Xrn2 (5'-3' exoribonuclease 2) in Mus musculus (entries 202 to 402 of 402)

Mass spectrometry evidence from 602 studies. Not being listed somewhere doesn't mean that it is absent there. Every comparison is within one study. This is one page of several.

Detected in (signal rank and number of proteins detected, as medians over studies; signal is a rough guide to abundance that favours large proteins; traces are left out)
- granulosa cells | rank 1600 of 3200 (1 study)
- γδT17 cells | rank 2200 of 6100 (1 study)
- stomach | rank 2500 of 7700 (3 studies, 2000 to 2900)
- MH22a cells | rank 2300 of 6300 (1 study)
- glomerulus | rank 2100 of 5100 (4 studies, 2000 to 3600)
- dorsal root ganglion macrophages | rank 1300 of 1900 (1 study)
- diaphragm | rank 2300 of 6100 (1 study)
- abscess interface (Mus musculus with Staphylococcus aureus) | rank 1400 of 2200 (1 study)
- Hoxb8-derived macrophages | rank 2100 of 5100 (2 studies, 2000 to 2300)
- colon | rank 1900 of 3900 (9 studies, middle half 1700 to 2100)
- cerebral cortex | rank 2500 of 6700 (8 studies, middle half 2200 to 3100)
- cerebellum | rank 2400 of 6300 (6 studies, 1400 to 3400)
- cultured microglia | rank 2500 of 7000 (1 study)
- nucleus pulposus | rank 2000 of 4300 (1 study)
- RAW264.7 cells (Mus musculus with Streptococcus suis) | rank 1600 of 2800 (1 study)
- small intestine epithelium | rank 2000 of 4200 (2 studies, 1900 to 2200)
- Hoxb8-derived neutrophils | rank 1900 of 3900 (1 study)
- cecum | rank 2000 of 4200 (1 study)
- paw skin | rank 2600 of 6900 (2 studies, 2300 to 2900)
- liver | rank 2300 of 5300 (65 studies, middle half 1800 to 2800)
- subcutaneous white adipose tissue | rank 2700 of 7100 (2 studies, 2600 to 2700)
- forepaw | rank 1900 of 3500 (1 study)
- bone marrow-derived dendritic cells (Mus musculus with Murine coronavirus) | rank 1600 of 2600 (1 study)
- muscle | rank 1900 of 3500 (1 study)
- brain endothelial cells | rank 2300 of 4900 (4 studies, 1800 to 3700)
- thalamus | rank 3000 of 8800 (1 study)
- calvarial osteoblasts | rank 2300 of 4800 (1 study)
- kidney | rank 2500 of 5800 (19 studies, middle half 1800 to 3200)
- gonadal adipose tissue | rank 2600 of 6400 (1 study)
- thoracic aorta | rank 2900 of 7900 (1 study)
- cortex | rank 2700 of 6700 (1 study)
- skin | rank 1700 of 2600 (3 studies, 1300 to 1800)
- astrocytes | rank 2800 of 6800 (2 studies, 2500 to 3100)
- visceral adipose tissue | rank 3200 of 8700 (1 study)
- subcutaneous adipose tissue | rank 2700 of 6200 (2 studies, 2300 to 3100)
- calvaria | rank 2400 of 4600 (1 study)
- quadriceps muscle | rank 2200 of 4000 (1 study)
- cortical thymic epithelial cells | rank 1900 of 2900 (1 study)
- mini-oocytes | rank 2800 of 6000 (1 study)
- primary hepatocytes | rank 2500 of 4900 (2 studies, 2200 to 2900)
- gonadal white adipocytes | rank 3200 of 7600 (1 study)
- skeletal muscle | rank 3200 of 7500 (2 studies, 2900 to 3400)
- lens | rank 2000 of 3100 (2 studies, 2000 to 2100)
- prefrontal cortex | rank 2800 of 5600 (4 studies, 1800 to 3200)
- heart | rank 2600 of 4800 (9 studies, middle half 1900 to 2800)
- hippocampal neurons | rank 3200 of 7300 (2 studies, 3100 to 3300)
- midbrain | rank 2700 of 5100 (1 study)
- brain | rank 2900 of 6000 (27 studies, middle half 2700 to 3500)
- striatum | rank 3100 of 6500 (5 studies, 2300 to 5400)
- C2C12 myotubes | rank 2400 of 3800 (3 studies, 1900 to 2400)
- hippocampus | rank 2900 of 5400 (20 studies, middle half 2500 to 3000)
- brainstem | rank 2700 of 5000 (2 studies, 1400 to 4100)
- right atrium | rank 2900 of 5500 (2 studies, 2600 to 3200)
- aorta | rank 2700 of 4600 (2 studies, 2600 to 2700)
- sublingual gland | rank 2500 of 3900 (1 study)
- hippocampal CA pyramidal cell layer | rank 2500 of 3800 (1 study)
- left atrium | rank 3000 of 5300 (2 studies)
- submandibular gland | rank 2600 of 3900 (1 study)
- adipose tissue | rank 3400 of 6500 (1 study)
- cultured hippocampal neurons | rank 2800 of 4400 (1 study)
- brown adipose tissue | rank 3300 of 6000 (5 studies, 2600 to 3800)
- heart left ventricle | rank 3100 of 5100 (2 studies, 2800 to 3300)
- hypothalamus | rank 3600 of 7100 (2 studies, 3400 to 3900)
- cortico-hippocampal neurons | rank 2700 of 4000 (1 study)
- right ventricle | rank 3100 of 5100 (1 study)
- kidney tubules | rank 3400 of 6100 (2 studies, 3000 to 3900)
- dorsal root ganglion | rank 3900 of 7900 (3 studies, 3400 to 4000)
- epididymal white adipose tissue | rank 3500 of 6200 (3 studies, 3100 to 4000)
- left ventricle | rank 3100 of 4900 (1 study)
- nucleus accumbens | rank 3400 of 5400 (1 study)
- sciatic nerve | rank 4000 of 7000 (3 studies, 3600 to 4500)
- MIN6 cells | rank 4500 of 8300 (1 study)
- spinal cord | rank 4700 of 6900 (1 study)

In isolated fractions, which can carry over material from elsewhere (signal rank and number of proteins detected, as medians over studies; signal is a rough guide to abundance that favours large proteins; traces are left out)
- RAW264.7 cells, phagosomes | rank 65 of 2800 (1 study)
- embryonic fibroblasts, chromatin gradient fraction 4 | rank 170 of 1900 (1 study)
- iKras PDAC cells, RNA-bound proteins (OOPS interface) | rank 180 of 2200 (1 study)
- embryonic fibroblasts, chromatin gradient fraction 5 | rank 100 of 570 (1 study)
- pluripotent stem cells, chromatin | rank 370 of 5600 (1 study)
- early differentiated embryonic stem cells, chromatin | rank 340 of 4200 (1 study)
- embryonic stem cells, chromatin | rank 320 of 3400 (6 studies, 250 to 580)
- MC38 cells, culture medium | rank 270 of 1800 (1 study)
- embryonic fibroblasts, chromatin gradient fraction 3 | rank 210 of 990 (1 study)
- epiblast stem cells, chromatin | rank 440 of 4000 (1 study)
- embryonic fibroblasts, chromatin gradient fraction 2 | rank 330 of 1900 (1 study)
- embryonic stem cells, nuclear extract | rank 450 of 3200 (2 studies, 370 to 520)
- T-cell blasts, T-cell immunological synaptosomes | rank 480 of 3300 (1 study)
- C2C12 cells, nucleus | rank 660 of 5800 (1 study)
- embryonic stem cells, nucleus | rank 660 of 4200 (3 studies, 640 to 920)
- induced regulatory T cells, cell surface | rank 510 of 2400 (1 study)
- bone marrow, cytoplasm | rank 1000 of 7300 (1 study)
- bone marrow-derived dendritic cells, phagosomes | rank 560 of 2300 (1 study)
- J774 macrophages, light membranes | rank 690 of 3100 (1 study)
- mesothelial cells, membranes | rank 990 of 6000 (1 study)
- MH-S cells, extracellular vesicles | rank 850 of 4300 (1 study)
- bone marrow, membranes | rank 1200 of 8500 (1 study)
- iKras PDAC cells, OOPS organic phase | rank 720 of 2600 (1 study)
- liver, nucleus | rank 780 of 2800 (1 study)
- embryonic stem cells, cytosol | rank 850 of 3300 (1 study)
- embryonic stem cells, mitotic chromosomes | rank 830 of 3100 (1 study)
- cerebral cortex, cytosol | rank 1400 of 8200 (1 study)
- pancreatic cancer cells, culture medium | rank 810 of 2800 (1 study)
- hippocampus, cytosol | rank 1400 of 7800 (1 study)
- liver, post-nuclear supernatant | rank 980 of 3800 (1 study)
- stem cells, chromatin | rank 1200 of 4600 (1 study)
- small intestinal epithelial cells, membranes | rank 1400 of 6400 (1 study)
- T-cell blasts, exosomes | rank 1000 of 3500 (1 study)
- liver, nuclear extract | rank 1400 of 6500 (1 study)
- brain endothelial cells, extracellular vesicles | rank 1300 of 4900 (1 study)
- C2C12 cells, cytoplasm | rank 1600 of 6900 (1 study)
- lung, nuclear extract | rank 2100 of 7400 (1 study)
- brain microvessels, microvascular fragments | rank 2500 of 9100 (1 study)

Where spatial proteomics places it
- nucleus | liver, RAW264.7 cells
- nucleus, non-chromatin | E14TG2a cells

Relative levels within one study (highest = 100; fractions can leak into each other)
- spleen 100, thymus 58, kidney 3, lung 3
- blastocyst 100, morula 57, late 1-cell embryo 55, 8-cell embryo 53, down to 4-cell embryo 39
- microglia 100, BV-2 cells 41, cultured microglia 31
- small intestine 100, bone marrow 99, large intestine 96, lung 95, down to heart 37
- paw skin 100, sciatic nerve 74, dorsal root ganglion 66, dorsal spinal cord 32
- fractions of neural stem cells: nucleus 100, whole 49, cytosol 35
- olfactory bulb 100, frontal cortex 71, cerebellum 70, hippocampus 68, down to tectum 43
- fractions of 4T1 cells: large extracellular vesicles 100, 2800 g pellet 78, small extracellular vesicles 76, blebbisomes 33

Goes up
- trametinib plus nintedanib (3 days) vs untreated, in secreted proteins in concentrated culture supernatant of mouse 9091 pancreatic cancer cells: 1.7× (n=3)
- 2i + LIF medium vs serum + LIF medium, in chromatin purified by SPACE from 46C mouse embryonic stem cells: 1.8× (n=2)
- 8 weeks high-fat diet vs 8 weeks regular chow, in epididymal visceral white adipose tissue of mice: 17× (n=5)
- 4 weeks high-fat diet then 4 weeks chow vs 8 weeks regular chow, in epididymal visceral white adipose tissue of mice: 18× (n=5)
- hypoxia (10% O2) 24 h vs normoxia, in mouse HL-1 cardiomyocyte cells: 3.1× (n=3)

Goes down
- 4 weeks vs 1 week of age, in brain of C57BL/6J mice: 2× (n=9)
- cycloheximide (12 h) vs untreated (12 h), in cultured early preimplantation embryos of mice: 1.9× (n=2)
- 72 h of epiblast-like cell induction vs untreated, in mouse embryonic stem cells (E14TG2a) differentiated towards epiblast-like cells: 1.6× (n=4)
- epiblast-like stem cells (72 h) vs 2iL ground state, in mouse E14Tg2a embryonic stem cells: 1.5× (n=3)
- heterozygous Chchd10 mutant knock-in vs wild type, in heart tissue of mice: 1.6× (n=4)
- day 4 neutrophils vs day 0 progenitors, control cells, in neutrophils differentiated from mouse Hoxb8 cells for 4 days vs mouse Hoxb8 cell-derived progenitors, before differentiation: 2× (n=3)
- differentiated enterocyte-like state (Wnt inhibition with IWP-2) vs crypt-like state (Wnt stimulation with CHIR99021), in mini-gut organoids grown from mouse Lgr5+ intestinal stem cells in Matrigel: 1.6× (n=3)
- differentiated (Wnt inhibition, IWP-2) vs crypt-like (Wnt stimulation, CHIR99021), in mini-gut organoids grown in Matrigel from mouse Lgr5+ intestinal stem cells: 1.6× (n=3)
- 4 weeks vs 1 week of age, in kidney of C57BL/6J mice: 1.9× (n=10)
- tirapazamine-resistant subline (kept in 5 µM tirapazamine) vs parental line, in mouse MH22a hepatoma cells: 1.4× (n=3)
- valinomycin vs vehicle, in mouse NIH-3T3 fibroblasts: 3.1× (n=3)
- cycloheximide vs control, in mouse NIH/3T3 fibroblasts: 1.5× (n=4)
- postnatal day 15 vs day 10, in oocytes isolated from mouse ovaries: 3.5× (n=6)
- beta-cell Vps41 knockout vs floxed control, in pancreatic islets of female mice: 1.6× (n=3)

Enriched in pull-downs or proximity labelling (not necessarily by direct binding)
- UV cross-linked vs non-cross-linked, R6/2 model, in RNA-bound peptides from brain cells of 12-week-old wild-type and R6/2 Huntington's disease model mice: 9.9× (n=5)
- PI(4,5)P2 beads vs control beads, in PIP-bead pull-downs from mouse CD4+ T cells: 3.4× (n=2)
- TurboID pull-down vs general negative control, in TurboID streptavidin pull-downs from mouse embryonic fibroblast cells: 3.3× (n=5)
- Flag-SUZ12-L pull-down vs untagged Suz12 knockout, in anti-FLAG pull-downs from nuclear extracts of mouse embryonic stem cells: quantified only in SUZ12-L rescue (n=3)
- mTurbo-RBM7 (10 min biotin) vs untagged cells (10 min biotin), in streptavidin pull-downs from mouse embryonic stem cells: 24× (n=3)
- BRD2 (anti-mAID) pull-down vs IgG control, in anti-mAID pull-downs from nuclear extracts of mouse embryonic stem cells with endogenous BRD2-mAID-V5: 2.1× (n=3)
- DBT antibody IP vs IgG IP, wild-type mice, in anti-DBT immunoprecipitates from heart lysates of mice: quantified only in DBT IP WT (n=3)
- BMAL1 pull-down vs IgG control, ZT7, in chromatin immunoprecipitates from formaldehyde-crosslinked lung of C57BL/6N mice: 2.5× (n=3)
- wild-type SFPQ pull-down vs empty vector, in co-immunoprecipitations from mouse N2A cells expressing HA-tagged human SFPQ variants or empty vector: 2.8× (n=4)
- altSFPQ pull-down vs empty vector, in co-immunoprecipitations from mouse N2A cells expressing HA-tagged human SFPQ variants or empty vector: 2.5× (n=4)
- NLS-truncated SFPQ pull-down vs empty vector, in co-immunoprecipitations from mouse N2A cells expressing HA-tagged human SFPQ variants or empty vector: 2.3× (n=4)
- MCM2-TurboID pull-down vs control, in streptavidin pull-downs of biotinylated proteins from S-phase synchronized mouse NIH3T3 cells: 3× (n=2)
- POLE3-TurboID pull-down vs control, in streptavidin pull-downs of biotinylated proteins from S-phase synchronized mouse NIH3T3 cells: 6.6× (n=2)
- Biotin-pd7SK pull-down vs scrambled Biotin-scr control, in streptavidin pull-downs with biotinylated RNA oligonucleotides from lysate of mouse NSC-34 cells: 15× (n=3)
- poly(A:U) vs poly(U), in nucleic acid affinity pull-downs from lysates of mouse RAW 264.7 macrophages: 3.9× (n=4)
- double-stranded ISD vs single-stranded ISD DNA, in nucleic acid affinity pull-downs from lysates of mouse RAW 264.7 macrophages: 22× (n=4)
- RNA:ISD hybrid vs single-stranded ISD DNA, in nucleic acid affinity pull-downs from lysates of mouse RAW 264.7 macrophages: 4.3× (n=4)
- 5' triphosphate ssRNA vs 5' hydroxyl ssRNA, in nucleic acid affinity pull-downs from lysates of mouse RAW 264.7 macrophages: 2200× (n=4); this study has 5 more such comparisons

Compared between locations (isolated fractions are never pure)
- isolated brain endothelial cells vs full brain tissue, in Mus musculus: 2.6× higher (n=4)
- GFP-positive interneurons vs GFP-negative cells, both sham, in Mus musculus: 1.6× higher (n=6)
- dentate gyrus granule cells vs CA pyramidal cells, in Mus musculus: 4.8× higher (n=2)
- dorsal spinal cord vs dorsal root ganglia, in Mus musculus: 2× lower (n=6)
- kidney vs liver, ZT4, in Mus musculus nuclear extract: 3× lower (n=3)
- lung vs liver, ZT7, in Mus musculus nuclear extract: 1.6× lower (n=3)
- nucleus vs whole cell input, in mouse neural stem cells: 2.1× higher (n=4)
- nucleus vs cytosol, in mouse neural stem cells: 2.6× higher (n=4)
- outer nuclear layer vs photoreceptor segments, in control mice, in Mus musculus: 1.6× higher (n=6)
- epithelial cell-enriched fraction vs whole jejunum tissue, in Mus musculus: 2.5× lower (n=9)
- exosomes vs parental cell lysate, in Mus musculus T-cell blasts: 13× lower (n=3)
- exosomes vs parental cell lysate, in Mus musculus T-cell blasts: 1.7× lower (n=3)
- thymus vs spleen, in Mus musculus: 2× lower (n=3)

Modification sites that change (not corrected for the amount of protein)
- S448 phosphorylation (Q9DBR1): TNF vs untreated, both insulin-stimulated, in mouse 3T3-L1 adipocytes differentiated in culture: 1.6× lower (n=4)
- S448 phosphorylation (Q9DBR1): day 3 vs day 1 after plating, Erk1 R84H, in mouse NIH3T3 cell clones stably expressing human Erk1: 3.1× lower (n=3)
- S470 phosphorylation (Q9DBR1): JAK2 V617F vs wild-type JAK2, both untreated, in mouse Ba/F3 pro-B cells expressing JAK2: 1.6× higher (n=4)
- S470 phosphorylation (Q9DBR1): EPO vs untreated, wild-type JAK2, in mouse Ba/F3 pro-B cells expressing JAK2: 3.3× higher (n=4)
- S470 phosphorylation (Q9DBR1): ruxolitinib and EPO vs EPO alone, wild-type JAK2, in mouse Ba/F3 pro-B cells expressing JAK2: quantified only in WT EPO (n=4)
- S470 phosphorylation (Q9DBR1): hepatocyte Lkb1 knockout vs wild type, fasted, in liver of adult male fasted mice with inducible hepatocyte-specific Lkb1 deletion or Cre-negative Lkb1 flox littermate controls: 3.8× higher (n=4)
- S470 phosphorylation (Q9DBR1): p38a deletion (4-hydroxytamoxifen) vs ethanol vehicle, in mouse mammary tumour cells with a conditional p38a (Mapk14) allele, SILAC-labelled cultures, phosphopeptide-enriched: 1.6× higher (n=7)
- S471 phosphorylation (Q9DBR1): ErbB2 knock-in with ERRα knockout vs wild type, in hearts of 15-week-old male FVB mice: quantified only in KI:KO (n=5)
- S473 phosphorylation (Q9DBR1): ruxolitinib and EPO vs EPO alone, wild-type JAK2, in mouse Ba/F3 pro-B cells expressing JAK2: 3.9× higher (n=4)
- S473 phosphorylation (Q9DBR1): 450 mOsm/l medium vs 350 mOsm/l control, both at 37 °C, in quiescent primary lung fibroblasts from mice, grown to confluence in culture: 1.3× lower (n=2)
- S473 phosphorylation (Q9DBR1): 32 °C vs 37 °C, both in 350 mOsm/l medium, in quiescent primary lung fibroblasts from mice, grown to confluence in culture: 1.5× higher (n=2)
- S473 phosphorylation (Q9DBR1): p38a deletion (4-hydroxytamoxifen) vs ethanol vehicle, in mouse mammary tumour cells with a conditional p38a (Mapk14) allele, SILAC-labelled cultures, phosphopeptide-enriched: 1.7× higher (n=7)
- S475 phosphorylation (Q9DBR1): dexamethasone vs untreated, both unstimulated, in mouse 3T3-L1 adipocytes differentiated in culture: 5× lower (n=4)
- S475 phosphorylation (Q9DBR1): Fgfr2 lacking exon 18 overexpression vs GFP, in mouse NMuMG mammary epithelial cells stably expressing the indicated construct: 1.9× lower (n=4)
- S485 phosphorylation (Q9DBR1): ruxolitinib and EPO vs EPO alone, wild-type JAK2, in mouse Ba/F3 pro-B cells expressing JAK2: 3.7× higher (n=4)
- S485 phosphorylation (Q9DBR1): 1 h of epiblast-like cell induction vs untreated, in mouse embryonic stem cells (E14TG2a) differentiated towards epiblast-like cells: 4.3× lower (n=4)
- S487 phosphorylation (Q9DBR1): BCNU and auranofin (2 h) vs untreated, both stimulated with insulin, in 3T3-L1 adipocytes differentiated in culture from fibroblasts: 2.1× higher (n=4)
- S487 phosphorylation (Q9DBR1): insulin stimulation vs no insulin, both untreated, in 3T3-L1 adipocytes differentiated in culture from fibroblasts: quantified only in control insulin (n=4)
- S487 phosphorylation (Q9DBR1): insulin (100 nM, 10 min) vs no insulin, in dexamethasone-treated cells, in mouse 3T3-L1 adipocytes differentiated in culture: 2× higher (n=4)
- S487 phosphorylation (Q9DBR1): EPO vs untreated, wild-type JAK2, in mouse Ba/F3 pro-B cells expressing JAK2: 2.5× higher (n=4)
- S487 phosphorylation (Q9DBR1): MEK inhibitor vs DMSO, in mouse Ba/F3 pro-B cells expressing JAK2 V617F: 1.7× lower (n=4)
- S499 phosphorylation (Q9DBR1): JAK2 V617F vs wild-type JAK2, both untreated, in mouse Ba/F3 pro-B cells expressing JAK2: 1.8× higher (n=4)
- S499 phosphorylation (Q9DBR1): Ybx1 shRNA knockdown vs non-targeting shRNA, in mouse Ba/F3 pro-B cells expressing JAK2 V617F: 2× higher (n=4)
- S499 phosphorylation (Q9DBR1): low dose SKF vs vehicle, in striatum of mice: 2.1× lower (n=4)
- S499 and/or S501 phosphorylation (Q9DBR1): 32 °C vs 37 °C, both in 350 mOsm/l medium, in quiescent primary lung fibroblasts from mice, grown to confluence in culture: 1.4× higher (n=2)
- S501 phosphorylation (Q9DBR1): JAK2 V617F vs wild-type JAK2, both untreated, in mouse Ba/F3 pro-B cells expressing JAK2: 1.9× higher (n=4)
- S501 phosphorylation (Q9DBR1): Ybx1 shRNA knockdown vs non-targeting shRNA, in mouse Ba/F3 pro-B cells expressing JAK2 V617F: 2× higher (n=4)
- S501 phosphorylation (Q9DBR1): low dose SKF vs vehicle, in striatum of mice: 2.1× lower (n=4)
- S868 phosphorylation (Q9DBR1): pilocarpine-induced status epilepticus vs mock treatment, both 4 h after, diazepam given to both, in hippocampus of adult male C57BL/6N mice: 1.4× lower (n=4)
- T478 phosphorylation (Q9DBR1): insulin (100 nM, 10 min) vs no insulin, in TNF-treated cells, in mouse 3T3-L1 adipocytes differentiated in culture: 16× lower (n=4)